== Proteins co-purifying with FLAG-tagged hangover from Drosophila S2 cell nuclear extracts ==

Hangover is a Drosophila transcription-regulating protein with 18 C2H2 zinc fingers that shapes how adult fly heads respond to oxidative stress, heat shock and ethanol. A FLAG tag was added with CRISPR/Cas9 to the end of the endogenous hangover gene in S2 cells. Anti-FLAG immunoprecipitates from nuclear extracts of these cells were compared with the same pull-down from untagged S2 Cas9 cells. Extracts were treated with benzonase, so partners held together only through nucleic acid should be depleted.

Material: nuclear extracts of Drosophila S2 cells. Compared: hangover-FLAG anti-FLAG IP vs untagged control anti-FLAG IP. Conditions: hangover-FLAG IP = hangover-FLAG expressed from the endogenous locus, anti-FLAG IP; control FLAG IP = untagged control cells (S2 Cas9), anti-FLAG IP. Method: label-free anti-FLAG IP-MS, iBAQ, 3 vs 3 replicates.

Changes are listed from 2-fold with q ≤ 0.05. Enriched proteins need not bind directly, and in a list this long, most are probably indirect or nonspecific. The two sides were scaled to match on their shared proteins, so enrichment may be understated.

Of 1234 proteins compared, 125 were enriched.

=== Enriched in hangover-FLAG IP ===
gene	protein_name	fold
hang	Zinc finger protein hangover	1800×
wds	Protein will die slowly	370×
Rcd5	GH01794p	210×
MBD-R2	Protein MBD-R2	150×
dgt1	KAT8 regulatory NSL complex subunit 2	110×
Rcd1	Reduction in Cnn dots 1, isoform G	96×
nsl1	Non-specific lethal 1, isoform F	66×
ttk	Protein tramtrack, beta isoform	61×
Mi-2	Chromodomain-helicase-DNA-binding protein Mi-2 homolog	48×
BEAF-32	Boundary element associated factor	39×
PF1	PHD finger protein 12	36×
Kdm5	Lysine-specific demethylase 5	33×
Pen	Importin subunit alpha	33×
gfzf	GST-containing FLYWCH zinc-finger protein	32×
EMSY	BRCA2-interacting transcriptional repressor EMSY	32×
Chro	Chromator, isoform A	28×
Map60	LD02709p	24×
pps	Protein partner of snf, isoform A	20×
Taf1	Transcription initiation factor TFIID subunit 1	20×
stwl	LD17962p	19×
M1BP	LD30467p	17×
MEP-1	MOG interacting and ectopic P-granules protein 1	17×
Dmel\CG1737	FI19420p1	17×
prod	Regulatory protein zeste	16×
Arp5	Actin-related protein 5	15×
hng1	CG9437 protein	14×
lolal	Longitudinals lacking protein-like	14×
pzg	LD15904p	14×
vers	LD20590p	14×
Sry-delta	Serendipity locus protein delta	12×
Dmel\CG15107	Regulatory protein zeste	12×
mof	Histone acetyltransferase MOF	11×
Taf5	Transcription initiation factor TFIID subunit 5	11×
Sfmbt	Polycomb protein Sfmbt	11×
mip130	LD07342p	11×
Taf7	Transcription initiation factor TFIID subunit 7	11×
Ibf1	Insulator binding factor 1, isoform B	10×
Myb	Myb protein	10×
woc	Without children, isoform D	10×
HDAC1	Histone deacetylase HDAC1	9.7×
CG4831	Uncharacterized protein, isoform E	9.7×
l(3)mbt	LD05287p	9.5×
Taf8	Transcription initiation factor TFIID subunit 8	9.5×
crp	Activator protein 4	9.4×
Q7KTK9	Acetyltransferase component of pyruvate dehydrogenase complex	9.1×
PNUTS	Phosphatase 1 nuclear targeting subunit, isoform D	9.1×
l(2)05714	LD03394p	8.8×
Sin3A	Paired amphipathic helix protein Sin3a	8.7×
FoxK	Forkhead box K, isoform O	8.6×
Caf1-55	Chromatin assembly factor 1 p55 subunit	8.4×
pita	Zinc finger protein pita	8.4×
E2f2	Transcription factor E2F2	8.3×
E(bx)	Nucleosome-remodeling factor subunit NURF301	8.2×
lin-52	Lin-52, isoform A	8×
CAP	CAP, isoform B	7.8×
Coop	Corepressor of pangolin, isoform A	7.1×
E(Pc)	Enhancer of polycomb-like protein	7.1×
HIPP1	HP1 and insulator partner protein 1, isoform D	6.9×
Dmel\CG34179	Uncharacterized protein, isoform A	6.7×
Ubqn	Ubiquilin-like protein	6.7×
mip40	LD06557p	6.3×
Taf13	Transcription initiation factor TFIID subunit 13	6.3×
rept	RuvB-like helicase 2	6.2×
tum	Rac GTPase-activating protein 1	6.1×
Lint-O	L(3)mbt interactor in ovarian somatic cells, isoform A	5.9×
Tox4	LP01188p	5.9×
shv	DnaJ homolog shv	5.7×
mod(mdg4)	Modifier of mdg4	5.7×
Taf12	Transcription initiation factor TFIID subunit 12	5.6×
Brms1	BRMS1 transcriptional repressor	5.6×
Taf6	Transcription initiation factor TFIID subunit 6	5.5×
mip120	Protein lin-54 homolog	5.4×
lola	Longitudinals lacking protein, isoforms F/I/K/T	5.3×
CTCF	CTCF	5.2×
Nirvana	Uncharacterized protein, isoform B	5.2×
pont	RuvB-like helicase 1	5×
Taf4	Transcription initiation factor TFIID subunit 4	5×
Ino80	Chromatin-remodeling ATPase INO80	4.9×
bip2		4.9×
HP1c	Heterochromatin protein 1c	4.9×
Dpy-30L1	Protein dpy-30 homolog	4.7×
Dmel\CG4617	LD46272p	4.5×
Cp190	Centrosome-associated zinc finger protein Cp190	4.5×
Dmel\CG7379	Inhibitor of growth protein	4.4×
BEST:LD29996	GH21273p	4.2×
Brd8		4.1×
Hmg-2	High mobility group protein 2	4.1×
Mocs2B	Molybdopterin synthase catalytic subunit	4×
PolE4	DNA polymerase epsilon subunit 4	3.8×
indra	Zinc finger protein indra	3.8×
Rbcn-3A	Rabconnectin-3A	3.7×
pav	Kinesin-like protein	3.7×
Ote	Otefin	3.5×
Wdr82	WD repeat-containing protein 82	3.5×
D19A	D19A	3.5×
Dp	Transcription factor Dp	3.4×
mu2	PAX-interacting protein 1	3.1×
RfC3	Activator 1 subunit 5	2.9×
Iswi	Chromatin-remodeling complex ATPase chain Iswi	2.9×
Hcf	Host cell factor	2.9×
Nurf-38	Inorganic pyrophosphatase	2.6×
Mink	LD43724p	2.4×

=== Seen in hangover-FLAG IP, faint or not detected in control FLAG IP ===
gene	protein	replicates_detected
Dmel\CG13367	EG:115C2.8 protein	3/3
Hou	Houki	3/3
Ype	Protein yippee	3/3
Taf11	Transcription initiation factor TFIID subunit 11	3/3
achi	Achintya, isoform A	3/3
Taf10	Transcription initiation factor TFIID subunit 10	3/3
Dmel\CG12659	LD10749p	3/3
Sgf29	SAGA-associated factor 29kDa	3/3
BcDNA:LD02427	Myb/SANT-like DNA-binding domain-containing protein	3/3
Dmel\CG8490	FI16743p1	3/3
Pkn	Serine/threonine-protein kinase N	3/3
mdcds_12730	Uncharacterized protein, isoform D	3/3
Pgam5	Serine/threonine-protein phosphatase Pgam5, mitochondrial	3/3
CG4037	LD16673p	3/3
Dmel\CG18004	FI20187p1	3/3
Dmel\CG1024	Uncharacterized protein, isoform B	3/3
Dmel\CG2116	LP13385p	3/3
Dmel\CG31111	IP09871p	3/3
pre-mod(mdg4)-V	Pre-mod(Mdg4)-V, isoform A	3/3
crm	Protein cramped	3/3
yrt	Moesin/ezrin/radixin homolog 1	3/3
RanBPM	Ran-binding proteins 9/10 homolog	3/3
p190	LD40262p	3/3

Hangover itself is the most enriched protein, followed by subunits of the NSL histone acetyltransferase complex: wds, Rcd5, MBD-R2, dgt1, Rcd1 and nsl1. The chromatin remodeller Mi-2 with MEP-1 and tramtrack are also enriched, as are the insulator and boundary proteins BEAF-32, Chromator and pzg. Enrichment over the control pull-down marks likely partners, not their abundance in the nucleus.